Protein content of uninfected mouse J774.2 macrophage cells [1-302 of 4228]

J774.2 is a mouse macrophage-like cell line derived from a reticulum cell sarcoma and is widely used to model macrophage responses to bacteria. Whole-cell lysates of uninfected cells were digested and measured by label-free data-independent mass spectrometry. These cells were the uninfected reference in a study of how Mycobacterium tuberculosis drives macrophage necrosis through the NLRP3 inflammasome, gasdermin D and mitochondrial damage.

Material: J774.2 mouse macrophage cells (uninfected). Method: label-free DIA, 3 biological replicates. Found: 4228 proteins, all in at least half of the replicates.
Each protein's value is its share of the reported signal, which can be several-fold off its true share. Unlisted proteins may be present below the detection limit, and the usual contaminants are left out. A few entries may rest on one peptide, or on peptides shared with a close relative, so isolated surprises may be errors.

| gene | description | amount (ppm) |
| --- | --- | --- |
| Actb/Actg1 | Actin, cytoplasmic 1 | 49000 |
| H1-3 | Histone H1.3 | 20000 |
| H2bc7/H2bc3/H2bc12/… | Histone H2B type 1-F/J/L | 14000 |
| Eef1a1 | Elongation factor 1-alpha 1 | 12000 |
| Gapdh | Glyceraldehyde-3-phosphate dehydrogenase | 12000 |
| Pkm | Pyruvate kinase PKM | 12000 |
| Hsp90ab1 | Heat shock protein HSP 90-beta | 10000 |
| Tuba1c | Tubulin alpha-1C chain | 10000 |
| H2ac4/H2ac6/H2ac7/… | Histone H2A type 1-B | 8700 |
| Ppia | Peptidyl-prolyl cis-trans isomerase A | 8600 |
| H1-5 | Histone H1.5 | 8400 |
| Lcp1 | Plastin-2 | 8100 |
| Tubb4b | Tubulin beta-4B chain | 8000 |
| Prdx1 | Peroxiredoxin-1 | 7400 |
| Hspa8 | Heat shock cognate 71 kDa protein | 7300 |
| Pfn1 | Profilin-1 | 7100 |
| Cfl1 | Cofilin-1 | 6900 |
| S100a4 | Protein S100-A4 | 6400 |
| Aldoa | Fructose-bisphosphate aldolase A | 5800 |
| Pgk1 | Phosphoglycerate kinase 1 | 5600 |
| Uba52 | Ubiquitin-ribosomal protein eL40 fusion protein | 5400 |
| H4c1 | Histone H4 | 4900 |
| H1-4 | Histone H1.4 | 4400 |
| Ldha | L-lactate dehydrogenase A chain | 4300 |
| Vim | Vimentin | 4200 |
| Rdx | Radixin | 4100 |
| Calm1/Calm2/Calm3 | Calmodulin-1 | 3900 |
| Rps25 | Small ribosomal subunit protein eS25 | 3700 |
| Rpsa | Small ribosomal subunit protein uS2 | 3600 |
| H3-5/H3-3a | Histone H3.3C | 3600 |
| Rpl27 | Large ribosomal subunit protein eL27 | 3500 |
| Rps16 | Small ribosomal subunit protein uS9 | 3400 |
| Acta2/Actg2 | Actin, aortic smooth muscle | 3400 |
| Ncl | Nucleolin | 3400 |
| Ran | GTP-binding nuclear protein Ran | 3300 |
| Txn | Thioredoxin | 3100 |
| Eif4a1 | Eukaryotic initiation factor 4A-I | 3100 |
| Tpm3 | Tropomyosin alpha-3 chain | 3000 |
| Rps6 | Small ribosomal subunit protein eS6 | 3000 |
| Ckb | Creatine kinase B-type | 2900 |
| Eef2 | Elongation factor 2 | 2800 |
| Coro1a | Coronin-1A | 2700 |
| Hspa5 | Endoplasmic reticulum chaperone BiP | 2700 |
| Capg | Macrophage-capping protein | 2600 |
| Eno1 | Alpha-enolase | 2600 |
| Ldhb | L-lactate dehydrogenase B chain | 2600 |
| Rpl27a | Large ribosomal subunit protein uL15 | 2600 |
| Rpl6 | Large ribosomal subunit protein eL6 | 2600 |
| Rpl7a | Large ribosomal subunit protein eL8 | 2500 |
| Hsp90b1 | Endoplasmin | 2500 |
| Rps18 | Small ribosomal subunit protein uS13 | 2500 |
| Lgals1 | Galectin-1 | 2500 |
| Cap1 | Adenylyl cyclase-associated protein 1 | 2400 |
| Myl6 | Myosin light polypeptide 6 | 2400 |
| Anxa5 | Annexin A5 | 2400 |
| Tpi1 | Triosephosphate isomerase | 2300 |
| Rpl14 | Large ribosomal subunit protein eL14 | 2300 |
| Rps14 | Small ribosomal subunit protein uS11 | 2300 |
| Hnrnpu | Heterogeneous nuclear ribonucleoprotein U | 2300 |
| Pdia3 | Protein disulfide-isomerase A3 | 2300 |
| Rplp2 | Large ribosomal subunit protein P2 | 2300 |
| Rpl13a | Large ribosomal subunit protein uL13 | 2200 |
| Ywhae | 14-3-3 protein epsilon | 2200 |
| Rps19 | Small ribosomal subunit protein eS19 | 2200 |
| Rps2 | Small ribosomal subunit protein uS5 | 2200 |
| Nme2 | Nucleoside diphosphate kinase B | 2200 |
| Eef1g | Elongation factor 1-gamma | 2200 |
| Rpl22 | Large ribosomal subunit protein eL22 | 2200 |
| Pgd | 6-phosphogluconate dehydrogenase, decarboxylating | 2200 |
| Atp5f1b | ATP synthase F(1) complex catalytic subunit beta, mitochondrial | 2200 |
| Calr | Calreticulin | 2200 |
| Tubb5 | Tubulin beta-5 chain | 2100 |
| Ywhaz | 14-3-3 protein zeta/delta | 2100 |
| Cotl1 | Coactosin-like protein | 2100 |
| Rpl23a | Large ribosomal subunit protein uL23 | 2100 |
| Rplp0 | Large ribosomal subunit protein uL10 | 2100 |
| Stmn1 | Stathmin | 2100 |
| Atp5f1a | ATP synthase F(1) complex subunit alpha, mitochondrial | 2100 |
| Rps8 | Small ribosomal subunit protein eS8 | 2000 |
| Tuba4a | Tubulin alpha-4A chain | 2000 |
| Tkt | Transketolase | 2000 |
| Arhgdia | Rho GDP-dissociation inhibitor 1 | 2000 |
| Rpl3 | Large ribosomal subunit protein uL3 | 1900 |
| Rack1 | Small ribosomal subunit protein RACK1 | 1900 |
| Eif5a | Eukaryotic translation initiation factor 5A-1 | 1900 |
| Akr1b1 | Aldo-keto reductase family 1 member B1 | 1900 |
| Rps12 | Small ribosomal subunit protein eS12 | 1900 |
| Rps20 | Small ribosomal subunit protein uS10 | 1900 |
| Rps21 | Small ribosomal subunit protein eS21 | 1900 |
| Taldo1 | Transaldolase | 1900 |
| Pcbp1 | Poly(rC)-binding protein 1 | 1800 |
| Rpl4 | Large ribosomal subunit protein uL4 | 1800 |
| Fdps | Farnesyl pyrophosphate synthase | 1800 |
| Clic1 | Chloride intracellular channel protein 1 | 1800 |
| Hnrnpa3 | Heterogeneous nuclear ribonucleoprotein A3 | 1800 |
| Rpl38 | Large ribosomal subunit protein eL38 | 1700 |
| Rpl23 | Large ribosomal subunit protein uL14 | 1700 |
| Rpl11 | Large ribosomal subunit protein uL5 | 1700 |
| Rpl7 | Large ribosomal subunit protein uL30 | 1700 |
| Hnrnpk | Heterogeneous nuclear ribonucleoprotein K | 1700 |
| Rac1 | Ras-related C3 botulinum toxin substrate 1 | 1700 |
| Slc25a5 | ADP/ATP translocase 2 | 1600 |
| Hspe1 | 10 kDa heat shock protein, mitochondrial | 1600 |
| Rpl12 | Large ribosomal subunit protein uL11 | 1600 |
| Tpm4 | Tropomyosin alpha-4 chain | 1600 |
| Hsp90aa1 | Heat shock protein HSP 90-alpha | 1600 |
| Rps3 | Small ribosomal subunit protein uS3 | 1600 |
| Mdh2 | Malate dehydrogenase, mitochondrial | 1600 |
| Rps23 | Small ribosomal subunit protein uS12 | 1600 |
| Pcna | Proliferating cell nuclear antigen | 1600 |
| Hnrnpa2b1 | Heterogeneous nuclear ribonucleoproteins A2/B1 | 1600 |
| Msn | Moesin | 1500 |
| Tagln2 | Transgelin-2 | 1500 |
| Pabpc1 | Polyadenylate-binding protein 1 | 1500 |
| Ywhag | 14-3-3 protein gamma | 1500 |
| Cct3 | T-complex protein 1 subunit gamma | 1500 |
| Esd | S-formylglutathione hydrolase | 1500 |
| Pcbp2 | Poly(rC)-binding protein 2 | 1500 |
| Lsp1 | Lymphocyte-specific protein 1 | 1500 |
| Rps4x | Small ribosomal subunit protein eS4 | 1500 |
| Myh9 | Myosin-9 | 1500 |
| Rpl18 | Large ribosomal subunit protein eL18 | 1500 |
| Ddx17 | Probable ATP-dependent RNA helicase DDX17 | 1400 |
| Iqgap1 | Ras GTPase-activating-like protein IQGAP1 | 1400 |
| Rpl15 | Large ribosomal subunit protein eL15 | 1400 |
| Mif | Macrophage migration inhibitory factor | 1400 |
| Rpl24 | Large ribosomal subunit protein eL24 | 1400 |
| Eef1b | Elongation factor 1-beta | 1400 |
| Rps3a | Small ribosomal subunit protein eS1 | 1400 |
| Supt16h | FACT complex subunit SPT16 | 1400 |
| Rps28 | Small ribosomal subunit protein eS28 | 1300 |
| Rps13 | Small ribosomal subunit protein uS15 | 1300 |
| Ywhah | 14-3-3 protein eta | 1300 |
| Ptma | Prothymosin alpha | 1300 |
| Dync1h1 | Cytoplasmic dynein 1 heavy chain 1 | 1300 |
| Adar | Double-stranded RNA-specific adenosine deaminase | 1300 |
| Fyco1 | FYVE and coiled-coil domain-containing protein 1 | 1300 |
| Hmgb2 | High mobility group protein B2 | 1300 |
| Vdac2 | Non-selective voltage-gated ion channel VDAC2 | 1300 |
| Psap | Prosaposin | 1300 |
| Rps9 | Small ribosomal subunit protein uS4 | 1300 |
| Hnrnpab | Heterogeneous nuclear ribonucleoprotein A/B | 1300 |
| Rps7 | Small ribosomal subunit protein eS7 | 1200 |
| Cdc42 | Cell division control protein 42 homolog | 1200 |
| H1-1 | Histone H1.1 | 1200 |
| Ctsd | Cathepsin D | 1200 |
| Rpl10 | Large ribosomal subunit protein uL16 | 1200 |
| Lgals3 | Galectin-3 | 1200 |
| Arpc5 | Actin-related protein 2/3 complex subunit 5 | 1200 |
| Rps11 | Small ribosomal subunit protein uS17 | 1200 |
| Rpl5 | Large ribosomal subunit protein uL18 | 1200 |
| Hnrnpm | Heterogeneous nuclear ribonucleoprotein M | 1200 |
| Fus | RNA-binding protein FUS | 1200 |
| Rpl30 | Large ribosomal subunit protein eL30 | 1200 |
| Hmgb1 | High mobility group protein B1 | 1200 |
| S100a6 | Protein S100-A6 | 1100 |
| Hic2 | Hypermethylated in cancer 2 protein | 1100 |
| Wdr1 | WD repeat-containing protein 1 | 1100 |
| Tcp1 | T-complex protein 1 subunit alpha | 1100 |
| Capza1 | F-actin-capping protein subunit alpha-1 | 1100 |
| Gpi | Glucose-6-phosphate isomerase | 1100 |
| Shmt2 | Serine hydroxymethyltransferase, mitochondrial | 1100 |
| Rps26 | Small ribosomal subunit protein eS26 | 1100 |
| Psme1 | Proteasome activator complex subunit 1 | 1100 |
| Lmna | Prelamin-A/C | 1100 |
| Hspd1 | 60 kDa heat shock protein, mitochondrial | 1100 |
| Eef1d | Elongation factor 1-delta | 1100 |
| Rpl26 | Large ribosomal subunit protein uL24 | 1100 |
| Anxa3 | Annexin A3 | 1100 |
| Mdh1 | Malate dehydrogenase, cytoplasmic | 1100 |
| Arhgdib | Rho GDP-dissociation inhibitor 2 | 1100 |
| Rpl10a | Large ribosomal subunit protein uL1 | 1000 |
| Set | Protein SET | 1000 |
| Psma7 | Proteasome subunit alpha type-7 | 1000 |
| Nme1 | Nucleoside diphosphate kinase A | 1000 |
| Rps10 | Small ribosomal subunit protein eS10 | 1000 |
| Actr2 | Actin-related protein 2 | 1000 |
| Rhoa | Transforming protein RhoA | 1000 |
| Psma4 | Proteasome subunit alpha type-4 | 1000 |
| Naca | Nascent polypeptide-associated complex subunit alpha, muscle-specific form | 1000 |
| Hnrnpa1 | Heterogeneous nuclear ribonucleoprotein A1 | 1000 |
| Rps17 | Small ribosomal subunit protein eS17 | 980 |
| Rpl17 | Large ribosomal subunit protein uL22 | 980 |
| Rpl21 | Large ribosomal subunit protein eL21 | 980 |
| Atp1a1 | Sodium/potassium-transporting ATPase subunit alpha-1 | 980 |
| Ptges3 | Prostaglandin E synthase 3 | 970 |
| Akr1b8 | Aldose reductase-related protein 2 | 970 |
| Rplp1 | Large ribosomal subunit protein P1 | 970 |
| Gnb2 | Guanine nucleotide-binding protein G(I)/G(S)/G(T) subunit beta-2 | 970 |
| Rps5 | Small ribosomal subunit protein uS7 | 970 |
| Hspa9 | Stress-70 protein, mitochondrial | 960 |
| Arpc4 | Actin-related protein 2/3 complex subunit 4 | 960 |
| Rps15a | Small ribosomal subunit protein uS8 | 960 |
| Got2 | Aspartate aminotransferase, mitochondrial | 960 |
| Prdx2 | Peroxiredoxin-2 | 950 |
| Rpl35a | Large ribosomal subunit protein eL33 | 930 |
| Cct8 | T-complex protein 1 subunit theta | 930 |
| Gdi2 | Rab GDP dissociation inhibitor beta | 930 |
| Rpl13 | Large ribosomal subunit protein eL13 | 920 |
| Ahcy | Adenosylhomocysteinase | 920 |
| Atox1 | Copper transport protein ATOX1 | 920 |
| Cct6a | T-complex protein 1 subunit zeta | 920 |
| Hnrnpd | Heterogeneous nuclear ribonucleoprotein D0 | 920 |
| Rpl31 | Large ribosomal subunit protein eL31 | 900 |
| Rpl8 | Large ribosomal subunit protein uL2 | 890 |
| Rpl34 | Large ribosomal subunit protein eL34 | 890 |
| Rpl36 | Large ribosomal subunit protein eL36 | 880 |
| Pgam1 | Phosphoglycerate mutase 1 | 880 |
| Rpl9 | Large ribosomal subunit protein uL6 | 880 |
| Clic4 | Chloride intracellular channel protein 4 | 870 |
| Erp29 | Endoplasmic reticulum resident protein 29 | 870 |
| Rpl32 | Large ribosomal subunit protein eL32 | 860 |
| Cs | Citrate synthase, mitochondrial | 860 |
| Sod1 | Superoxide dismutase [Cu-Zn] | 860 |
| Srsf2 | Serine/arginine-rich splicing factor 2 | 860 |
| Ddx39a | ATP-dependent RNA helicase DDX39A | 860 |
| Cltc | Clathrin heavy chain 1 | 850 |
| Rab7a | Ras-related protein Rab-7a | 850 |
| Ywhab | 14-3-3 protein beta/alpha | 840 |
| Rps27 | Small ribosomal subunit protein eS27 | 840 |
| Npm1 | Nucleophosmin | 840 |
| Nap1l1 | Nucleosome assembly protein 1-like 1 | 840 |
| Srsf4 | Serine/arginine-rich splicing factor 4 | 830 |
| Rnh1 | Ribonuclease inhibitor | 830 |
| Ybx1 | Y-box-binding protein 1 | 830 |
| Prdx6 | Peroxiredoxin-6 | 830 |
| Elavl1 | ELAV-like protein 1 | 830 |
| Srsf1 | Serine/arginine-rich splicing factor 1 | 820 |
| Actr3 | Actin-related protein 3 | 820 |
| Acly | ATP-citrate synthase | 820 |
| Sass6 | Spindle assembly abnormal protein 6 homolog | 820 |
| Prdm16 | Histone-lysine N-methyltransferase PRDM16 | 820 |
| Rpl35 | Large ribosomal subunit protein uL29 | 820 |
| Tln1 | Talin-1 | 810 |
| Aldoc | Fructose-bisphosphate aldolase C | 810 |
| Rac2 | Ras-related C3 botulinum toxin substrate 2 | 800 |
| Atic | Bifunctional purine biosynthesis protein ATIC | 800 |
| Aprt | Adenine phosphoribosyltransferase | 780 |
| Ube2v2 | Ubiquitin-conjugating enzyme E2 variant 2 | 780 |
| Lrrc59 | Leucine-rich repeat-containing protein 59 | 780 |
| Hint1 | Adenosine 5'-monophosphoramidase HINT1 | 780 |
| Fkbp4 | Peptidyl-prolyl cis-trans isomerase FKBP4 | 770 |
| Snd1 | Staphylococcal nuclease domain-containing protein 1 | 770 |
| Rpl36a | Large ribosomal subunit protein eL42 | 770 |
| Cep162 | Centrosomal protein of 162 kDa | 770 |
| Idi1 | Isopentenyl-diphosphate Delta-isomerase 1 | 750 |
| Usp14 | Ubiquitin carboxyl-terminal hydrolase 14 | 750 |
| Psat1 | Phosphoserine aminotransferase | 740 |
| Canx | Calnexin | 730 |
| Vcp | Transitional endoplasmic reticulum ATPase | 720 |
| Rab11b | Ras-related protein Rab-11B | 720 |
| Myl12b | Myosin regulatory light chain 12B | 710 |
| G3bp1 | Ras GTPase-activating protein-binding protein 1 | 710 |
| Dpysl2 | Dihydropyrimidinase-related protein 2 | 700 |
| Sfpq | Splicing factor, proline- and glutamine-rich | 700 |
| Got1 | Aspartate aminotransferase, cytoplasmic | 700 |
| Tpt1 | Translationally-controlled tumor protein | 690 |
| Ptpn6 | Tyrosine-protein phosphatase non-receptor type 6 | 690 |
| Rap1a | Ras-related protein Rap-1A | 690 |
| Srsf3 | Serine/arginine-rich splicing factor 3 | 690 |
| Fermt3 | Fermitin family homolog 3 | 680 |
| Hmgcs1 | Hydroxymethylglutaryl-CoA synthase, cytoplasmic | 680 |
| Blvrb | Flavin reductase (NADPH) | 680 |
| Snx5 | Sorting nexin-5 | 680 |
| Mcm3 | DNA replication licensing factor MCM3 | 670 |
| Ube2n | Ubiquitin-conjugating enzyme E2 N | 670 |
| U2af2 | Splicing factor U2AF 65 kDa subunit | 670 |
| Pgls | 6-phosphogluconolactonase | 660 |
| Ak2 | Adenylate kinase 2, mitochondrial | 660 |
| Syncrip | Heterogeneous nuclear ribonucleoprotein Q | 660 |
| Atp5f1c | ATP synthase F(1) complex subunit gamma, mitochondrial | 660 |
| Adss2 | Adenylosuccinate synthetase isozyme 2 | 660 |
| Ywhaq | 14-3-3 protein theta | 660 |
| Rcc2 | Protein RCC2 | 660 |
| Ptbp1 | Polypyrimidine tract-binding protein 1 | 660 |
| Slc3a2 | Amino acid transporter heavy chain SLC3A2 | 660 |
| Atp5po | ATP synthase peripheral stalk subunit OSCP, mitochondrial | 660 |
| P4hb | Protein disulfide-isomerase | 660 |
| Rps24 | Small ribosomal subunit protein eS24 | 660 |
| Phb1 | Prohibitin 1 | 660 |
| Khsrp | Far upstream element-binding protein 2 | 660 |
| Eif2s3x | Eukaryotic translation initiation factor 2 subunit 3, X-linked | 650 |
| Gsn | Gelsolin | 650 |
| Atp5pd | ATP synthase peripheral stalk subunit d, mitochondrial | 640 |
| Gnai2 | Guanine nucleotide-binding protein G(i) subunit alpha-2 | 640 |
| Ddx5 | Probable ATP-dependent RNA helicase DDX5 | 640 |
| Fau | Ubiquitin-like FUBI-ribosomal protein eS30 fusion protein | 630 |
| Stip1 | Stress-induced-phosphoprotein 1 | 630 |
| Eftud2 | 116 kDa U5 small nuclear ribonucleoprotein component | 630 |
| Rpl19 | Large ribosomal subunit protein eL19 | 630 |
| Cndp2 | Cytosolic non-specific dipeptidase | 630 |
| Anxa1 | Annexin A1 | 630 |
| Eif2s1 | Eukaryotic translation initiation factor 2 subunit 1 | 630 |
| Psma6 | Proteasome subunit alpha type-6 | 620 |
| Atp5if1 | ATPase inhibitor, mitochondrial | 620 |
| Ppib | Peptidyl-prolyl cis-trans isomerase B | 620 |
| Fcer1g | High affinity immunoglobulin epsilon receptor subunit gamma | 620 |
| Ddx3x | ATP-dependent RNA helicase DDX3X | 610 |
| Cct4 | T-complex protein 1 subunit delta | 610 |
| Ddost | Dolichyl-diphosphooligosaccharide--protein glycosyltransferase 48 kDa subunit | 610 |
| Rpl18a | Large ribosomal subunit protein eL20 | 610 |
| Ppp2r1a | Serine/threonine-protein phosphatase 2A 65 kDa regulatory subunit A alpha isoform | 610 |

The most abundant proteins are cytoskeletal, glycolytic, chaperone and ribosomal proteins, together with histones, as expected for a proliferating cell line. Leukocyte proteins such as plastin-2 (Lcp1), coronin-1A and macrophage-capping protein (Capg) rank high and fit the cells' macrophage character.